## GSKIP (GSK3B-interacting protein) in Homo sapiens

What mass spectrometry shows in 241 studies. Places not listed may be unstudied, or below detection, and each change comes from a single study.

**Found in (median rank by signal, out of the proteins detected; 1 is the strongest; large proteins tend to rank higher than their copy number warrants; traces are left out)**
* MUTZ-3 cells; rank 76 of 4200 (1 study)
* articular chondrocytes; rank 280 of 7200 (1 study)
* pancreatic cancer cells; rank 470 of 6300 (1 study)
* LS180 cells; rank 1200 of 11000 (1 study)
* skin organoid epidermis; rank 1100 of 7100 (1 study)
* intestinal epithelial cell monolayers; rank 1000 of 5500 (1 study)
* colorectal tumor; rank 1800 of 8000 (2 studies, 490 to 3100)
* tear fluid; rank 1100 of 2700 (2 studies, 330 to 1800)
* iPSC-derived dopaminergic neurons; rank 1900 of 8800 (1 study)
* BeWo b30 cells; rank 1400 of 4000 (1 study)
* telencephalic organoids; rank 1600 of 5900 (1 study)
* hESC-derived organoids; rank 1800 of 7200 (1 study)
* patient-derived tumoroids; rank 1800 of 6600 (1 study)
* dermal fibroblasts; rank 1600 of 5400 (4 studies, 82 to 3600)
* iPSC-derived midbrain progenitor cells; rank 1900 of 6700 (1 study)
* stem cell-derived islets; rank 1800 of 4700 (1 study)
* hTERT RPE-1 cells; rank 2200 of 7100 (3 studies, 1300 to 4600)
* hepatic progenitor cells; rank 1600 of 3400 (1 study)
* H1975 cells; rank 1600 of 3000 (1 study)
* colon mucosa; rank 1600 of 3000 (1 study)
* OCI-AML2 cells; rank 1500 of 2700 (1 study)
* colon goblet cells; rank 2400 of 6800 (1 study)
* induced pluripotent stem cells; rank 2600 of 7900 (7 studies, 1700 to 3500)
* hippocampus; rank 2000 of 4800 (1 study)
* cholangiocytes; rank 2600 of 7500 (1 study)
* hepatocyte-like cells; rank 1800 of 3300 (1 study)
* SW480 cells; rank 3000 of 8800 (2 studies, 1100 to 5000)
* colorectal adenoma; rank 2300 of 5200 (2 studies, 1600 to 3100)
* jejunal mucosa; rank 2600 of 6400 (1 study)
* lymphoma cell lines; rank 3200 of 9100 (1 study)
* A431 cells; rank 2300 of 4400 (1 study)
* germinal vesicle oocytes; rank 2700 of 6000 (1 study)
* intestinal organoid monolayers (Homo sapiens with microbial community); rank 2700 of 6300 (1 study)
* AGS cells; rank 2500 of 5300 (3 studies, 2300 to 2700)
* LS1034 cells; rank 3100 of 7900 (1 study)
* ChiPS4 cells; rank 2200 of 3900 (1 study)
* transplanted colon organoids; rank 2900 of 6700 (1 study)
* coronary artery smooth muscle cells; rank 2100 of 3400 (1 study)
* organotypic epidermis; rank 2900 of 6700 (1 study)
* trophoblast stem cells; rank 2600 of 5200 (2 studies, 2200 to 3000)
* umbilical vein endothelial cells; rank 2800 of 6300 (2 studies, 1700 to 4000)
* MCF-7 cells; rank 2700 of 5700 (10 studies, middle half 2000 to 3500)
* MFM223 and MDA-MB-231 cells; rank 3000 of 6900 (1 study)
* T24 cells; rank 3200 of 7700 (2 studies, 2800 to 3600)
* A375R cells; rank 2800 of 5600 (1 study)
* melanoma cells; rank 3200 of 7400 (1 study)
* keratinocytes; rank 2400 of 4000 (1 study)
* HEK293T cells; rank 3200 of 7200 (15 studies, middle half 2200 to 4500)
* A375 cells; rank 3300 of 7400 (2 studies, 2600 to 4000)
* jejunal enterocytes; rank 3000 of 6200 (1 study)
* rectal cancer; rank 2500 of 4000 (1 study)
* MCF10A cells; rank 3600 of 8400 (2 studies, 3000 to 4200)
* gingival fibroblasts (Homo sapiens with Human alphaherpesvirus 1); rank 2900 of 5200 (1 study)
* enteroids; rank 3200 of 6300 (1 study)
* Jurkat cells; rank 3400 of 7200 (6 studies, 1700 to 4800)
* SUM159PT cells; rank 3200 of 6400 (1 study)
* pancreatic duct-like organoids; rank 2800 of 5000 (2 studies, 2500 to 3200)
* BT-474 cells; rank 3600 of 8000 (2 studies, 2700 to 4600)
* colon; rank 3100 of 5600 (2 studies, 2200 to 3900)
* pluripotent stem cells; rank 3100 of 5600 (1 study)
* frontal cortex; rank 2700 of 4100 (3 studies, 2000 to 3600)
* HEK293 cells; rank 3800 of 8300 (6 studies, 1600 to 5300)
* HT-1080 cells; rank 2900 of 5000 (1 study)
* pancreatic islets; rank 3500 of 6900 (1 study)
* DU145 cells; rank 3300 of 6200 (2 studies, 2900 to 3700)
* H9 embryonic stem cells; rank 2900 of 4600 (1 study)
* LNCaP cells; rank 4000 of 8800 (1 study)
* skin; rank 3100 of 5400 (1 study)
* H1299 cells; rank 3700 of 7500 (2 studies, 2400 to 5000)
* HepG2 cells; rank 3900 of 8200 (5 studies, 2600 to 5600)
* cerebral cortex; rank 3200 of 5500 (1 study)
* DLD-1 cells; rank 4200 of 9300 (2 studies, 4100 to 4300)
* substantia nigra; rank 3100 of 5200 (1 study)
* naive pluripotent stem cells; rank 2900 of 4300 (1 study)
* endothelial colony forming cells; rank 4000 of 8300 (1 study)
* leukemic stem/progenitor cells; rank 3900 of 7800 (1 study)
* monocyte-derived macrophages; rank 3400 of 5700 (2 studies, 2700 to 4000)
* A549-hACE2 cells; rank 3600 of 6700 (1 study)
* bronchial epithelial cells; rank 3300 of 5500 (1 study)
* lung endothelial cells; rank 4100 of 8500 (1 study)
* exocrine pancreas; rank 3700 of 6700 (1 study)
* iPSC-derived midbrain dopaminergic neurons; rank 3700 of 6800 (2 studies, 2900 to 4400)
* AMO-1 cells; rank 3300 of 5300 (1 study)
* bronchial epithelial cells (Homo sapiens with Severe acute respiratory syndrome-related coronavirus); rank 3300 of 5400 (1 study)
* HUVEC; rank 4200 of 8900 (2 studies, 4100 to 4400)
* 2-cell embryo; rank 3500 of 6100 (1 study)
* mobilized peripheral blood CD34+ cells; rank 4100 of 8300 (1 study)
* choroid plexus organoids; rank 3600 of 6300 (1 study)
* SNU-C5 cells (Homo sapiens with Escherichia coli); rank 4300 of 9100 (1 study)
* SNU-C5 cells; rank 4000 of 8000 (1 study)
* blood outgrowth endothelial cells; rank 4100 of 8300 (1 study)
* ovarian clear cell carcinoma cells; rank 3600 of 6100 (1 study)
* H441 cells; rank 4000 of 7700 (2 studies, 2900 to 5100)
* A549-hACE2 cells (Homo sapiens with Severe acute respiratory syndrome coronavirus 2); rank 3800 of 6700 (1 study)
* Huh7 cells; rank 4200 of 8200 (3 studies, 3400 to 4900)
* pelvis; rank 3400 of 5400 (1 study)
* white matter; rank 3800 of 6900 (1 study)
* K562 cells; rank 3900 of 6900 (6 studies, 250 to 5300)
* aortic endothelial cells; rank 4300 of 8600 (1 study)
* granulosa cells; rank 3500 of 5700 (1 study)
* cardiac endothelial cells; rank 4300 of 8400 (1 study)
* MCF7 and T47D cells; rank 4100 of 7400 (1 study)
* neural progenitor cells; rank 4100 of 7500 (2 studies, 3600 to 4600)
* A549 cells (Homo sapiens with Influenza B virus); rank 3500 of 5300 (1 study)
* naive T cells; rank 3500 of 5400 (1 study)
* RCC4 cells; rank 3900 of 6300 (1 study)
* jejunal enteroids; rank 4000 of 6700 (1 study)
* synovial fibroblasts; rank 3800 of 6000 (1 study)
* cervical squamous cell carcinoma cells; rank 3900 of 6300 (1 study)
* vertebra; rank 3700 of 5700 (1 study)
* bronchial epithelial cells (Homo sapiens with Severe acute respiratory syndrome coronavirus 2); rank 3600 of 5400 (1 study)
* fibroblasts (Homo sapiens with human cytomegalovirus); rank 4000 of 6600 (1 study)
* bone marrow mesenchymal stromal cells; rank 3800 of 5800 (1 study)
* DAOY cells; rank 4200 of 7000 (1 study)
* kidney endothelial cells; rank 4600 of 8500 (1 study)
* cancer-associated fibroblasts; rank 4000 of 6400 (1 study)
* brain endothelial cells; rank 4600 of 8500 (1 study)
* H460 cells; rank 4000 of 6500 (1 study)
* liver endothelial cells; rank 4600 of 8400 (1 study)
* SW1463 cells; rank 4600 of 8600 (1 study)
* U2OS cells; rank 4500 of 8000 (3 studies, 3600 to 5300)
* cerebral organoids; rank 3900 of 6100 (3 studies, 3300 to 4500)
* induced neurons; rank 4700 of 8700 (2 studies, 4500 to 4900)
* HEK293 Flp-In cells; rank 4600 of 8400 (1 study)
* memory T cells; rank 3800 of 5500 (1 study)
* PSN1 cells; rank 4800 of 8900 (1 study)
* colon organoids; rank 4400 of 7500 (1 study)
* iPSC-derived neuronal cells; rank 4500 of 7600 (1 study)
* MV4-11 cells; rank 4400 of 7400 (3 studies, 3400 to 4800)
* AsPC-1 cells; rank 4200 of 6700 (1 study)
* OPM-2 cells; rank 4600 of 8100 (1 study)
* NCI-H660 cells; rank 5100 of 9500 (1 study)
* SK-N-BE(2) cells; rank 4600 of 7600 (1 study)
* MRC-5 cells (Homo sapiens with Simian adenovirus Y25 with Severe acute respiratory syndrome coronavirus 2); rank 4100 of 5900 (1 study)
* lung; rank 4700 of 7800 (2 studies, 3200 to 6200)
* MRC-5 cells; rank 4100 of 5900 (1 study)
* A549 cells; rank 4600 of 7500 (11 studies, middle half 3800 to 4800)
* T-ALL cells; rank 4600 of 7500 (1 study)
* A2780 cells; rank 4700 of 7600 (2 studies, 4100 to 5300)
* head and neck squamous cell carcinoma tumor; rank 5200 of 9200 (1 study)
* A549 cells (Homo sapiens with Influenza A virus); rank 4600 of 7300 (2 studies, 3500 to 5800)
* HT-29 cells; rank 5300 of 9400 (2 studies, 4700 to 5900)
* embryoid bodies; rank 5200 of 8900 (1 study)
* SH-SY5Y cells; rank 4800 of 7500 (7 studies, 2700 to 5900)
* HAP1 cells; rank 4700 of 7400 (4 studies, 4400 to 5400)
* breast; rank 4700 of 7300 (1 study)
* Ewing sarcoma cells; rank 4700 of 7300 (1 study)
* lentoid bodies; rank 5200 of 8700 (1 study)
* BJ-5ta cells; rank 4500 of 6400 (1 study)
* iPSC-derived cardiomyocytes; rank 4500 of 6500 (3 studies, 3700 to 5200)
* iPSC-derived cardiac cells; rank 4600 of 6800 (1 study)
* HCT116 cells; rank 4800 of 7400 (3 studies, 3700 to 5500)
* EA.hy926 cells; rank 5100 of 7900 (2 studies, 4700 to 5400)
* iPSC-derived neurons; rank 4900 of 7400 (2 studies, 4200 to 5600)
* SaOS-2 cells; rank 4800 of 7000 (1 study)
* IMR-90 cells; rank 5300 of 8500 (1 study)
* gastric cancer cell lines; rank 5000 of 7500 (1 study)
* iPSC-derived retinal pigment epithelium; rank 5100 of 7600 (1 study)
* MIA PaCa-2 cells; rank 5400 of 8600 (1 study)
* embryonic stem cells; rank 5500 of 8900 (1 study)
* SW620 cells; rank 5000 of 7200 (1 study)
* HMy2.C1R cells; rank 5200 of 7700 (1 study)
* Flp-In 293 cells; rank 5200 of 7700 (1 study)
* HFFF-TERT fibroblasts (Homo sapiens with Human betaherpesvirus 5); rank 5300 of 7800 (1 study)
* MDA-MB-231 cells; rank 5900 of 9500 (2 studies, 5100 to 6600)
* PANC-1 cells; rank 5600 of 8500 (2 studies, 5300 to 5900)
* foreskin fibroblasts; rank 5700 of 8800 (1 study)
* OCI-Ly1 cells; rank 5500 of 7900 (1 study)
* LP-1 cells; rank 5600 of 8100 (1 study)
* iPSC-derived macrophages; rank 6200 of 9100 (1 study)
* prostate cancer cells; rank 6400 of 9600 (1 study)
* Merkel cell carcinoma xenograft tumor (Homo sapiens with Mus musculus); rank 7100 of 11000 (1 study)

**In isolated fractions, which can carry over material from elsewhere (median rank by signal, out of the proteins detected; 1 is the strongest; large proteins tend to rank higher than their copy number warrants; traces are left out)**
* retina, lysis buffer extract; rank 130 of 4400 (1 study)
* retina, RIPA buffer extract; rank 460 of 4600 (1 study)
* hippocampus, lysis buffer extract; rank 730 of 4300 (1 study)
* colorectal cancer organoids, culture medium; rank 990 of 3700 (1 study)

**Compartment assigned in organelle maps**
* cytosol; NCI-H1975 cells, HEK293 cells, SGBS adipocytes
* cytosol, including cytoskeleton; U251 cells

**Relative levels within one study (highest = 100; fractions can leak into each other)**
* LCC2 cells 100, MCF7 cells 92, HCC1954 cells 78, HCC1937 cells 76, down to BT-549 cells 51
* SH-4 cells 100, G-361 cells 80, A375 cells 73, RPMI-7951 cells 53, down to SK-MEL-1 cells 38
* CCRF-HSB-2 cells 100, TALL-104 cells 95, MOLT-13 cells 86, HPB-ALL cells 78, down to ALL-PO cells 39
* SNU-182 cells 100, PH5CH hepatocytes 89, SNU-387 cells 70, HLE cells 67, down to HuH-6 cells 26

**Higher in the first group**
* BRAF-inhibitor-resistant A375R vs parental A375, both DMSO-treated [BRAF-inhibitor-resistant human A375R melanoma cells selected with PLX4032 vs human A375 melanoma cells]: 1.7x (n=4)
* adrenocortical tumour vs normal adrenal tissue [adrenal gland tissue from children]: 1.6x (n=32)
* triple-negative breast tumor vs matched adjacent non-tumor tissue [surgically resected breast tissue from patients with triple-negative breast cancer]: 1.8x (n=9)
* differentiated cells vs stem cells [differentiated epithelial cells of human colon organoids grown in vitro vs stem cells of human colon organoids grown in vitro]: 1.8x (n=3)
* interferon gamma (600 ng/ml, 48 h) vs DMSO vehicle control [colorectal cancer patient-derived organoid cells expanded in culture]: 1.8x (n=3)
* 5 µM FRB44 vs untreated [patient-derived GNS166 glioma stem cells cultured as adherent neural stem cell cultures]: 1.7x (n=4)
* 5 µM FRB56 vs untreated [patient-derived GNS166 glioma stem cells cultured as adherent neural stem cell cultures]: 1.9x (n=4)
* iPSC 201B7 vs parental dermal fibroblasts [human induced pluripotent stem cells 201B7 vs human dermal fibroblasts HDF1388 in culture]: 1.5x (n=3)
* basal-out suspension culture vs Matrigel culture, both in differentiation medium for 6 days [human jejunal enteroids derived from adult stem cells]: 4.5x (n=4)
* 10 nM R1881 vs ethanol vehicle [human LNCaP cells grown in charcoal-stripped serum medium]: 1.7x (n=3)
* FGF2 (24 h) vs control [human MCF-7 breast cancer cells]: 1.8x (n=3)
* signet ring carcinoma cells vs non-cancerous epithelial cells [laser-microdissected cells from formalin-fixed prostate tissue of a patient with signet ring cell carcinoma]: 1.9x (n=3)
* BAP1 overexpression vs control [trophoblast organoids derived from human trophoblast stem cells]: 1.7x (n=3)

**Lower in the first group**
* induced hepatocytes vs iPSCs, both control [induced hepatocytes differentiated from human iPSCs in culture vs human induced pluripotent stem cells]: quantified only in iPSC control (n=5)
* Ngn2-induced neurons (18 days) vs hiPSCs [human hiPSC-derived Ngn2-induced neurons vs human hiPSCs]: 4.3x (n=2)
* ATG12 knockout vs wild type [day-12 induced neurons derived from human H9 embryonic stem cells]: 1.6x (n=3)
* day 7 of neuronal induction vs undifferentiated iPSCs [human iPSC-derived cells carrying doxycycline-inducible NGN2, cultured feeder-free]: 1.7x (n=3)
* day 14 of neuronal induction vs undifferentiated iPSCs [human iPSC-derived cells carrying doxycycline-inducible NGN2, cultured feeder-free]: 1.6x (n=3)
* day 3 vs day 0 of doxycycline-induced NGN3 differentiation [human NGN3-inducible iPSC-derived neurons (NGN3m line) differentiated in culture]: quantified only in Day 0 (n=3)
* day 5 vs day 0 of doxycycline-induced NGN3 differentiation [human NGN3-inducible iPSC-derived neurons (NGN3m line) differentiated in culture]: quantified only in Day 0 (n=3)
* day 7 of differentiation vs day 0 iPSCs [human Ff-I01 iPSCs differentiated into hepatocyte-like cells in 2D culture]: 1.5x (n=3)
* day 9 of differentiation vs day 0 iPSCs [human Ff-I01 iPSCs differentiated into hepatocyte-like cells in 2D culture]: 1.6x (n=3)
* day 11 of differentiation vs day 0 iPSCs [human Ff-I01 iPSCs differentiated into hepatocyte-like cells in 2D culture]: 2.6x (n=3)
* day 13 of differentiation vs day 0 iPSCs [human Ff-I01 iPSCs differentiated into hepatocyte-like cells in 2D culture]: 2.6x (n=3); this study has 2 more such comparisons
* differentiation day 3 (72 h) vs proliferating myoblasts (day -1) [immortalized human KM155C25 skeletal muscle satellite cells]: 1.4x (n=3)
* differentiation day 4 (96 h) vs proliferating myoblasts (day -1) [immortalized human KM155C25 skeletal muscle satellite cells]: 1.4x (n=3)
* 3T3-L1A-derived extracellular vesicles (2 µg/ml, 48 h) vs untreated [human MCF-7 breast cancer cells]: 2.4x (n=9)
* ALKAL2 with lorlatinib vs ALKAL2 alone, 24 h [human NB1 neuroblastoma cells]: 1.4x (n=2)
* PRLX-93936 (500 nM, 10 h) vs DMSO [human PANC-1 pancreatic cancer cells]: 2x (n=3)
* compound T (48 h) vs DMSO [human PC3 cells]: 1.6x (n=3)
* day 3 vs day 0 of neuronal induction, 2D culture [human ReNcell neural stem cells differentiated into neurons]: 1.6x (n=2)
* day 8 vs day 0 of neuronal induction, 2D culture [human ReNcell neural stem cells differentiated into neurons]: 2x (n=2)
* day 18 vs day 0 of neuronal induction, 2D culture [human ReNcell neural stem cells differentiated into neurons]: 2.4x (n=2)
* day 8 vs day 0 of neuronal induction, 3D culture [human ReNcell neural stem cells differentiated into neurons]: 2.9x (n=2)
* day 18 vs day 0 of neuronal induction, 3D culture [human ReNcell neural stem cells differentiated into neurons]: 2.7x (n=2)
* retinoic acid in 10% FBS for 6 days vs undifferentiated [human SH-SY5Y neuroblastoma cells]: 1.8x (n=3)
* retinoic acid then retinoic acid plus TPA in 10% FBS for 6 days vs undifferentiated [human SH-SY5Y neuroblastoma cells]: 2.2x (n=3)
* retinoic acid in 3% FBS for 6 days vs undifferentiated [human SH-SY5Y neuroblastoma cells]: 1.6x (n=3)
* temozolomide for 6 days vs untreated [human U251 glioblastoma cells under continuous temozolomide treatment]: 3.2x (n=5)

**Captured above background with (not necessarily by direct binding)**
* GSK3B pull-down vs mouse IgG, both DMSO 30 min [immunoprecipitates from human HCT116 cells]: quantified only in GSK3B DMSO (n=4)

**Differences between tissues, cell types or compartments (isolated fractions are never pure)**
* nucleus vs cytosol, resting cells [Homo sapiens CD4+ T cells]: 6.4x lower (n=3)
* membrane/organelle fraction vs cytosol, resting cells [Homo sapiens CD4+ T cells]: 4.1x lower (n=3)
* HepG2 cells vs PH5CH hepatocytes [Homo sapiens]: 2.1x lower (n=3)
* hiPS cells vs HEK293 cells, both carrying inducible KRAB-dCas9 [Homo sapiens]: 5.3x higher (n=3)
* ductal organoids vs exocrine tissue [Homo sapiens]: 2.8x higher (n=2)